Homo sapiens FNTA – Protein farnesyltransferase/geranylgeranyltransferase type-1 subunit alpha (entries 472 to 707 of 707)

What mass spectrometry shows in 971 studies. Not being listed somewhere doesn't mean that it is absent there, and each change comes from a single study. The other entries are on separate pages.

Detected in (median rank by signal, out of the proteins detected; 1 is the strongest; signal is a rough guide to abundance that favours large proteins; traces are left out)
- ECRF24 cells	no. 2200 of 3300 (1 study)
- OCI-AML2 cells	no. 2700 of 5200 (2 studies, 2500 to 3000)
- ileum	no. 2300 of 3500 (1 study)
- head and neck squamous cell carcinoma tumor	no. 3600 of 9200 (1 study)
- CD3+ T cells	no. 2100 of 3100 (1 study)
- occipital artery	no. 2500 of 4200 (1 study)
- iPSC-derived retinal pigment epithelium	no. 3300 of 7600 (1 study)
- HGEK-16 gingival keratinocytes (Homo sapiens with Aggregatibacter aphrophilus)	no. 2200 of 3300 (1 study)
- carotid atherosclerotic plaque	no. 2500 of 4400 (1 study)
- ovarian tumor	no. 3300 of 7300 (3 studies, 2200 to 3300)
- CA1 region of hippocampus	no. 2800 of 5300 (1 study)
- lung microvascular endothelial cells	no. 2600 of 4600 (1 study)
- fibroblasts (Homo sapiens with Human betaherpesvirus 5)	no. 3200 of 6900 (1 study)
- diffuse intrinsic pontine glioma cells	no. 2500 of 4100 (1 study)
- MKL-1 cells (Homo sapiens with Merkel cell polyomavirus)	no. 2400 of 3900 (1 study)
- MD55A3 cells	no. 3400 of 7700 (1 study)
- embryoid bodies	no. 3300 of 7200 (1 study)
- HGEK-16 gingival keratinocytes (Homo sapiens with Aggregatibacter aphrophilus with Aggregatibacter actinomycetemcomitans)	no. 2200 of 3300 (1 study)
- MCF7 and T47D cells	no. 3300 of 7400 (1 study)
- HMC3 cells	no. 3500 of 8100 (2 studies, 2500 to 4500)
- primary hepatocytes	no. 2800 of 5400 (2 studies, 2800 to 2900)
- T cells	no. 2400 of 3700 (5 studies, 1300 to 3500)
- LPS141 cells	no. 3200 of 6600 (1 study)
- HT-1080 cells	no. 2800 of 5000 (5 studies, 2400 to 4000)
- SK-N-BE(2) cells (Homo sapiens with Human alphaherpesvirus 3)	no. 2900 of 5600 (1 study)
- sensorimotor cortex	no. 2200 of 3200 (1 study)
- NCI-H2030 cells	no. 3000 of 5600 (2 studies, 2800 to 3100)
- DAOY cells	no. 3000 of 5900 (2 studies, 1800 to 4300)
- LM2 cells	no. 3400 of 7400 (1 study)
- SK-MEL-2 cells	no. 3200 of 6600 (1 study)
- skeletal muscle myotubes	no. 2400 of 3600 (1 study)
- NCI-H1975 cells	no. 3500 of 7900 (1 study)
- Burkitt lymphoma tumor	no. 2800 of 4900 (1 study)
- iPSC-derived neural cells	no. 3600 of 8300 (1 study)
- RKO cells	no. 3300 of 7000 (5 studies, 1700 to 4500)
- hepatocyte spheroids	no. 2300 of 3400 (2 studies, 2100 to 2600)
- Ishikawa cells	no. 2900 of 5400 (2 studies, 2300 to 3600)
- BeWo b30 cells	no. 2500 of 4000 (1 study)
- HEK293T cells (Homo sapiens with Severe acute respiratory syndrome coronavirus 2)	no. 2900 of 5200 (1 study)
- pancreatic stroma	no. 2900 of 5300 (1 study)
- BT-20 cells	no. 3100 of 6000 (2 studies, 1600 to 4600)
- 1BR3-hTERT cells	no. 3500 of 7400 (1 study)
- PSN1 cells	no. 3800 of 8900 (1 study)
- hippocampus	no. 2900 of 5000 (2 studies, 2800 to 3000)
- A549-ACE2 cells (Homo sapiens with Severe acute respiratory syndrome-related coronavirus)	no. 3000 of 5700 (1 study)
- EA.hy926 cells	no. 3600 of 7900 (2 studies, 2900 to 4200)
- MRC-5 cells (Homo sapiens with Simian adenovirus Y25 with Severe acute respiratory syndrome coronavirus 2)	no. 3100 of 5900 (1 study)
- T24 cells	no. 3600 of 7700 (2 studies, 3400 to 3800)
- CD4+ CAR-T cells	no. 2900 of 5100 (1 study)
- kidney organoids	no. 2400 of 3500 (1 study)
- MCF-7 cells	no. 3500 of 7300 (12 studies, middle half 3000 to 4100)
- HFFF2 cells	no. 3400 of 6700 (1 study)
- hepatocytes	no. 2700 of 4300 (2 studies, 2600 to 2800)
- testis	no. 2600 of 3900 (2 studies, 1400 to 3700)
- LGG275 astrocytoma cells	no. 3000 of 5300 (1 study)
- cultured cancer cells	no. 3800 of 8300 (1 study)
- differentiated neural progenitor cells	no. 3200 of 5900 (1 study)
- PeTa cells	no. 2500 of 3700 (1 study)
- CaOV3 cells	no. 3000 of 5000 (1 study)
- CD8+ CAR-T cells	no. 3300 of 6400 (1 study)
- OVSAHO cells	no. 2900 of 5000 (1 study)
- OE33 cells	no. 3100 of 5500 (1 study)
- MDA-MB-231-LM2 cells	no. 3100 of 5600 (1 study)
- acute myeloid leukemia cells	no. 2800 of 4300 (1 study)
- heart	no. 2800 of 4300 (2 studies, 2600 to 2900)
- HUVEC-CS cells	no. 3200 of 5900 (1 study)
- double-positive cells	no. 3200 of 5800 (1 study)
- KM12 cells	no. 3500 of 6700 (1 study)
- BLM cells	no. 3700 of 7700 (1 study)
- OPM-2 cells	no. 3800 of 8100 (1 study)
- KURAMOCHI cells	no. 3100 of 5100 (1 study)
- IGROV1 cells	no. 3100 of 5200 (1 study)
- colon organoids	no. 3700 of 7500 (1 study)
- H4 cells	no. 3100 of 5100 (1 study)
- KYSE-270 cells	no. 3900 of 8300 (1 study)
- Calu-3 cells	no. 3700 of 7400 (2 studies, 3100 to 4300)
- ovarian carcinoma	no. 2900 of 4400 (1 study)
- iPSC-derived astrocytes	no. 3600 of 6900 (3 studies, 2700 to 4200)
- iPSC-derived cardiomyocyte differentiation culture	no. 2900 of 4400 (1 study)
- transplanted colon organoids	no. 3000 of 4700 (1 study)
- iPSC-derived endothelial cells	no. 3600 of 6700 (1 study)
- SK-OV-3 cells	no. 3000 of 4800 (3 studies, 1700 to 3100)
- SK-MEL-239 cells	no. 3000 of 4700 (1 study)
- patient-derived glioblastoma cells	no. 2800 of 4100 (1 study)
- iPSC-derived cardioids	no. 3000 of 4600 (1 study)
- MEL202 R625G-DEG cells	no. 3900 of 7900 (1 study)
- H9 embryonic stem cells	no. 3000 of 4600 (1 study)
- ES-2 cells	no. 3100 of 4800 (1 study)
- OCI-Ly1 cells	no. 3900 of 7900 (1 study)
- neurons	no. 3400 of 5800 (1 study)
- GSC456 glioblastoma stem cells	no. 3700 of 7000 (1 study)
- Huh7 cells (Homo sapiens with SARS coronavirus)	no. 3600 of 6500 (1 study)
- NCI-H660 cells	no. 4400 of 9500 (1 study)
- AMO-1 cells	no. 3300 of 5300 (1 study)
- skin tumor	no. 3600 of 6500 (1 study)
- D283 Med cells	no. 4400 of 9600 (1 study)
- temporal cortex	no. 3300 of 5300 (1 study)
- brain organoids (Homo sapiens with Oropouche virus)	no. 3300 of 5200 (1 study)
- DKFZ-BT40 cells	no. 3400 of 5600 (1 study)
- tumor pericytes	no. 3400 of 5600 (1 study)
- cultured adipocytes	no. 3500 of 6000 (1 study)
- Hep3B2.1-7 cells	no. 3700 of 6600 (1 study)
- T-ALL cells	no. 3900 of 7500 (1 study)
- bone marrow plasma cells	no. 3500 of 5900 (1 study)
- K029A cells	no. 3600 of 6300 (1 study)
- A375 cells	no. 3500 of 6000 (12 studies, middle half 2700 to 4000)
- thoracic aorta	no. 3900 of 6800 (1 study)
- NCI-H929 cells	no. 4300 of 8500 (1 study)
- hepatic stellate cells	no. 3800 of 6400 (1 study)
- PANC-1 cells	no. 4200 of 7800 (3 studies, 3800 to 5000)
- oral squamous cell carcinoma	no. 3200 of 4600 (1 study)
- CD34+ hematopoietic stem/progenitor cells	no. 3900 of 7000 (1 study)
- TT cells	no. 4300 of 8100 (1 study)
- A-498 cells	no. 4100 of 7400 (1 study)
- JJN-3 cells	no. 4400 of 8400 (1 study)
- metastatic pancreatic ductal adenocarcinoma tumor	no. 4000 of 7000 (1 study)
- gastric cancer cell lines	no. 4100 of 7500 (1 study)
- LNCaP AI cells	no. 3900 of 6700 (1 study)
- JHOC-5 cells	no. 4000 of 6900 (2 studies, 3200 to 4800)
- KM12L4a cells	no. 3600 of 5600 (1 study)
- DKFZ-BT66 cells	no. 3600 of 5700 (1 study)
- IMR-90 cells	no. 4200 of 7500 (1 study)
- NCI-H23 cells	no. 3600 of 5400 (2 studies, 1500 to 5700)
- prefrontal cortex	no. 4500 of 8500 (1 study)
- HMy2.C1R cells	no. 4300 of 7700 (1 study)
- HFFF2 cells (Homo sapiens with Human betaherpesvirus 5)	no. 4100 of 6800 (1 study)
- HFFF-TERT fibroblasts (Homo sapiens with Human betaherpesvirus 5)	no. 3900 of 6200 (1 study)
- SCaBER cells	no. 3700 of 5400 (1 study)
- SU.86.86 cells	no. 4400 of 7900 (1 study)
- astrocytes (Homo sapiens with Severe acute respiratory syndrome coronavirus 2)	no. 3900 of 5600 (1 study)
- LP-1 cells	no. 4700 of 8100 (1 study)
- NCI-H292 cells	no. 4100 of 6000 (1 study)
- LS174T cells	no. 4100 of 6000 (1 study)
- mammary xenograft tumor (Homo sapiens with Mus musculus)	no. 4800 of 8100 (1 study)
- EBC-1 cells	no. 4500 of 7100 (1 study)
- OV231 cells	no. 4600 of 7200 (1 study)
- QBI-293 cells	no. 4600 of 7000 (1 study)
- hippocampal graft (Homo sapiens with Mus musculus)	no. 4900 of 7600 (1 study)
- RC-K8 cells	no. 5000 of 7800 (1 study)
- Huh7 cells (Homo sapiens with MERS coronavirus)	no. 4700 of 6900 (1 study)
- pancreatic neuroendocrine neoplasm	no. 4800 of 7000 (1 study)

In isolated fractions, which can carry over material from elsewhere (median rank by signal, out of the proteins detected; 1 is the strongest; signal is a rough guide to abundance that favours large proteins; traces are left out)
- fibroblasts, cytosol (Homo sapiens with Murine respirovirus)	no. 900 of 5900 (1 study)
- fibroblasts, cytosol	no. 960 of 6100 (1 study)
- LS1034 cells, culture medium	no. 980 of 5700 (1 study)
- BEAS-2B cells, cytoplasm	no. 1000 of 3800 (1 study)
- MDA-MB-231 cells, cytosol	no. 1200 of 4200 (1 study)
- brain white matter, myelin	no. 1200 of 4600 (1 study)
- SW480 cells, culture medium	no. 1400 of 5100 (1 study)
- engineered vascular tissue, ECM-enriched extract (guanidine)	no. 2000 of 7800 (1 study)
- engineered vascular tissue, soluble extract	no. 2100 of 8100 (1 study)

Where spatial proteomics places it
- cytosol	U2OS cells, Flp-In 293 cells, HEK293 cells, SGBS adipocytes, SGBS preadipocytes, iNeurons, iPSC-CMs, CFBE41o- cells, A549 cells
- cytoplasm	MRC-5 cells, fibroblasts, liver

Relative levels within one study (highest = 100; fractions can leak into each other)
- T47D cells 100, HCC1419 cells 87, HCC38 cells 82, CAL-51 cells 75, down to MCF7 cells 52
- SUM185PE cells 100, HCC1599 cells 70, HCC1937 cells 66, BT-549 cells 64, down to MDA-MB-468 cells 43
- MM1 cells 100, RS4;11 cells 91, ME-1 cells 87, EOL-1 cells 85, down to NB4 cells 37
- SH-4 cells 100, SK-MEL-3 cells 87, G-361 cells 76, RPMI-7951 cells 43, down to SK-MEL-1 cells 26
- COR-L24 cells 100, KYSE-270 cells 51, TT cells 41, SU.86.86 cells 33
- HEK293T cells 100, RPE1 cells 92, HCT116 cells 83, U2OS cells 48
- PLC/PRF/5 cells 100, HepG2 cells 89, Hep3B cells 82, Huh7 cells 78, down to HLF cells 30
- Jurkat cells 100, SK-MEL-147 cells 99, A431 cells 97, NCI-H1975 cells 74, down to MCF7 cells 19
- HPAC cells 100, Panc 10.05 cells 90, AsPC-1 cells 86, SW1990 cells 84, down to PANC-1 cells 20
- PLC/PRF/5 cells 100, HepG2 cells 90, Hep3B cells 82, Huh7 cells 78, down to HLF cells 30
- fractions of neural stem cells: cytosol 100, whole 85, nucleus 26

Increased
- human Calu-3 cells | SARS-CoV-2 infection (24 h) vs mock | 1.6-fold (n=3)
- chronically stimulated human primary CD8+ T cells expanded in culture | TWS119 (7 µmol/L) vs DMSO | 1.7-fold (n=3)
- human HEK293T cells | chronic heat stress 39 °C for 4 days vs 37 °C, Hsp90α knockout | 1.6-fold (n=3)
- human HEK293T cells | MG132 vs DMSO in cysteine-free medium | 1.8-fold (n=4)
- proliferative early-passage human IMR90 lung fibroblasts | Inflachromene (5 days) vs untreated | 1.6-fold (n=3)
- proliferative early-passage human IMR90 lung fibroblasts | serum starvation (0.01% FBS, 1 day) vs complete medium | 1.8-fold (n=3)
- H9 human embryonic stem cells differentiating into induced neurons by NGN2 induction | day 8 vs day 0 of neuronal differentiation | 1.4-fold (n=2)
- H9 human embryonic stem cells differentiating into induced neurons by NGN2 induction | day 10 vs day 0 of neuronal differentiation | 1.3-fold (n=2)
- human induced pluripotent stem cells differentiated into keratinocytes in culture | day 17 of differentiation vs day 0 | 1.7-fold (n=5)
- human KOLF2.1J iPSCs differentiated into neurons in culture | day 14 of neuronal differentiation vs undifferentiated iPSCs | 1.5-fold (n=5)
- formalin-fixed paraffin-embedded liver tissue from patients with hepatocellular carcinoma | lymphocyte-rich hepatocellular carcinoma vs adjacent normal tissue | 1.6-fold (n=13)
- human LNCaP prostate cancer cells vs human RWPE-1 benign prostate epithelial cells | LNCaP prostate cancer cells vs benign RWPE-1 cells, both in MEM | 1.6-fold (n=3)
- human MDA-MB-231 triple-negative breast cancer cells | cisplatin-resistant vs cisplatin-sensitive | 1.5-fold (n=3)
- human SW1222 colorectal cancer cells | hypoxia vs normoxia, both at pH 7.4 | 1.6-fold (n=3)
- laser-microdissected grey matter of temporal cortex from human post-mortem brain | semantic dementia vs non-demented controls | 1.7-fold (n=22)
- post-mortem middle temporal lobe grey matter from human donors | early-onset Alzheimer's disease vs age-matched cognitively unimpaired younger controls | 1.5-fold (n=11)

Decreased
- human A673 Ewing sarcoma cells | 3D culture vs 2D adherent culture, control shGFP cells | 1.3-fold (n=3)
- extracellular vesicles isolated from human amniotic fluid | term vs second trimester gestation | 1.6-fold (n=6)
- primary B cells isolated from human peripheral blood and cultured | EBV infection (2 days) vs uninfected | 1.3-fold (n=3)
- primary B cells isolated from human peripheral blood and cultured | EBV infection (4 days) vs uninfected | 1.8-fold (n=3)
- primary B cells isolated from human peripheral blood and cultured | EBV infection (7 days) vs uninfected | 1.8-fold (n=3)
- primary B cells isolated from human peripheral blood and cultured | EBV infection (14 days) vs uninfected | 1.6-fold (n=3)
- primary B cells isolated from human peripheral blood and cultured | EBV infection (28 days) vs uninfected | 1.7-fold (n=3)
- 10-week cortical organoids differentiated from human induced pluripotent stem cells vs human induced pluripotent stem cells (UCLiOO017-A-1 line) | cortical organoids (IDMA medium) vs undifferentiated iPSCs | 1.8-fold (n=3)
- cultured human cells | STM METTL3 inhibitor vs DMSO | 1.4-fold (n=4)
- human iPSC-derived NGN2-induced glial-free excitatory neurons (igNeurons) differentiated from iPSCs | day 40 neurons vs undifferentiated iPSCs | 1.8-fold (n=3)
- human Ff-I01 iPSCs differentiated into hepatocyte-like cells in 2D culture | day 7 of differentiation vs day 0 iPSCs | 1.9-fold (n=3)
- human Ff-I01 iPSCs differentiated into hepatocyte-like cells in 2D culture | day 9 of differentiation vs day 0 iPSCs | 1.5-fold (n=3)
- human Ff-I01 iPSCs differentiated into hepatocyte-like cells in 2D culture | day 11 of differentiation vs day 0 iPSCs | 1.9-fold (n=3)
- human Ff-I01 iPSCs differentiated into hepatocyte-like cells in 2D culture | day 13 of differentiation vs day 0 iPSCs | 1.8-fold (n=3)
- human Ff-I01 iPSCs differentiated into hepatocyte-like cells in 2D culture | day 17 of differentiation vs day 0 iPSCs | 2.9-fold (n=2)
- human K029A melanoma cells | chronic BRAF-inhibitor resistant vs parental, both DMSO-treated | 1.9-fold (n=3)
- immune cell-depleted cell pellets (tumor, hepatocyte and stromal cells) from liver tissue of patients with hepatocellular carcinoma | hepatocellular carcinoma tumor vs adjacent non-tumorous liver | 1.5-fold (n=29)
- human MCF7 breast cancer cells | tamoxifen-resistant (TAMR) cells with 4-hydroxytamoxifen vs parental cells in normal medium | 1.7-fold (n=3)
- human MDA-MB-231 breast cancer cells vs human MCF-10A breast epithelial cells | MDA-MB-231 triple-negative breast cancer cells vs non-tumorigenic MCF-10A cells | 2.1-fold (n=9)
- human NCI-H1975 lung carcinoma cells | TGF-beta (24 h) vs unstimulated | 1.7-fold (n=3)
- human PaTu-8902 pancreatic cancer cells | 500 nM brequinar (7 days) vs DMSO | 1.5-fold (n=3)
- human PaTu-8988T pancreatic cancer cells | 5 uM brequinar (24 h) vs DMSO | 1.3-fold (n=3)
- human SH-SY5Y neuroblastoma cells | retinoic acid in 10% FBS for 6 days vs undifferentiated | 1.8-fold (n=3)
- human SH-SY5Y neuroblastoma cells | retinoic acid then retinoic acid plus TPA in 10% FBS for 6 days vs undifferentiated | 1.6-fold (n=3)
- human SKOV3-IP1 ovarian cancer cells | 500 nM decitabine vs untreated | 1.7-fold (n=3)

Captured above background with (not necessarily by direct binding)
- immunoprecipitates from DSP-crosslinked human HCT116 cells | anti-Protrudin immunoprecipitation vs no-antibody control | quantified only in Protrudin IP (n=3)
- anti-FLAG pull-downs from human HEK293T cells | FLAG-SCRIB pull-down vs control pull-down | quantified only in SCRIB bait (n=9)
- Strep-Tactin pull-downs from human HEK293T cell lysate | H1.2 pull-down vs empty beads | 140-fold (n=3)
- Strep-tag pull-downs from human HEK293T cell lysate with recombinant H1.2 bait vs Strep-tag pull-downs from human HEK293T cell lysate with no bait protein | H1.2 pull-down vs beads only | quantified only in H1.2 wild-type (n=3)
- anti-FLAG pull-downs from human HEK293T cells | NUDT5 Y74F-3xFlag pull-down vs untagged control pull-down | 3.4-fold (n=3, technical repeats)
- anti-FLAG pull-downs from human MDA-MB-231 cells | Flag-UBL3 pull-down vs Flag-UBL3 C113/114A mutant pull-down | 1700-fold (n=3)
- StcE E447D mucin pull-downs from human SK-BR-3 breast cancer cell lysate vs human SK-BR-3 breast cancer cell lysate | StcE E447D pull-down vs unenriched lysate | 15-fold (n=3)

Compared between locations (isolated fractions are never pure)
- Homo sapiens A549 cells | late vs early endosomes, infected without amphotericin B | 1.5-fold higher (n=3)
- Homo sapiens CD4+ T cells | nucleus vs cytosol, resting cells | 6.2-fold lower (n=3)
- Homo sapiens CD4+ T cells | membrane/organelle fraction vs cytosol, resting cells | 3.1-fold lower (n=3)
- cortical brain tissue of healthy adult humans | isolated cerebral vessels vs bulk cortical tissue | 4.4-fold lower (n=4)
- laser-capture microdissected formalin-fixed lung tissue from humans | fibroblastic foci vs IPF alveoli | 13-fold lower (n=12)
- Homo sapiens | fibroblasts vs iPSCs | 1.3-fold higher (n=3)
- Homo sapiens foreskin fibroblasts | nuclear vs cytoplasmic fraction, mock-infected | 5.9-fold lower (n=3)
- Homo sapiens HEK293F cells | nuclear fraction vs cytoplasmic fraction | quantified only in cytoplasm input (n=4)
- Homo sapiens | HepG2 cells vs PH5CH hepatocytes | 1.6-fold higher (n=3)
- Homo sapiens | HLE cells vs PH5CH hepatocytes | 1.6-fold lower (n=3)
- Homo sapiens | KURAMOCHI vs NIHOVCAR3 cells | 1.6-fold lower (n=6)
- Homo sapiens | liver sinusoidal endothelial cells vs hepatocytes | 3.7-fold higher (n=3)
- Homo sapiens | monocytes vs CD8+ T cells | 1.9-fold lower (n=4)
- human neural stem cells | nucleus vs whole cell input | 3.1-fold lower (n=4)
- human neural stem cells | nucleus vs cytosol | 3.8-fold lower (n=4)
- Homo sapiens | hSYN1::dTomato+ neurons vs SOX2::EGFP+ progenitors at day 90 | 1.3-fold lower (n=3)
- Homo sapiens | stroma vs tumor epithelium | 1.6-fold higher (n=15)

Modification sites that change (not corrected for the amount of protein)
- S373 phosphorylation (P49354): human foreskin fibroblast HFF-1 cells | monkeypox virus infection (24 h) vs mock | 2.8-fold higher (n=5)
- S373 phosphorylation (P49354): human Jurkat T cells | activation for 15 min vs unstimulated | 1.6-fold lower (n=3)
- S373 phosphorylation (P49354): human MIA PaCa-2 pancreatic cancer cells | MRTX1257 (24 h) vs DMSO | 1.4-fold higher (n=4)
- S373 phosphorylation (P49354): human RPE1 epithelial cells | DYRK1B-SFB overexpression (doxycycline, 36 h) vs DYRK1B control line | 2-fold higher (n=2)
- S373 phosphorylation (P49354): human RPE-1 retinal pigment epithelial cells | DYRK1A(WT)-SFB overexpression vs parental | 2.2-fold higher (n=4)
- S373 phosphorylation (P49354): human RPE-1 retinal pigment epithelial cells | kinase-dead DYRK1A(K188R)-SFB vs wild-type DYRK1A-SFB overexpression | 2.4-fold lower (n=4)
- S373 phosphorylation (P49354): human SW-480 colorectal adenocarcinoma cells | LB-100 (4 µM, 12 h) vs untreated | 1.6-fold higher (n=4)
- S373 phosphorylation (P49354): human SW837 colorectal cancer cells | MRTX1257 (72 h) vs DMSO | 1.5-fold lower (n=4)